**RMDN1 Uncharacterized protein in Gallus gallus**

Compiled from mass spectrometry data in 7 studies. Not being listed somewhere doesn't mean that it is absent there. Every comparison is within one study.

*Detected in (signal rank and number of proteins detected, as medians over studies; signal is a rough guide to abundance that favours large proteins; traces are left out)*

- liver — rank 560 of 5300 (1 study)
- DT40 cells — rank 1300 of 5100 (2 studies, 1200 to 1400)
- brain — rank 2300 of 6300 (1 study)
- midbrain — rank 2400 of 5800 (1 study)
- chondrogenic micromass culture — rank 2600 of 5900 (1 study)

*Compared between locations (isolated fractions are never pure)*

- migrasomes (collagen) vs cell body — Gallus gallus embryo cells — 1.6x lower (n=3)
- migrasomes (trypsin) vs cell body — Gallus gallus embryo cells — 1.3x lower (n=2)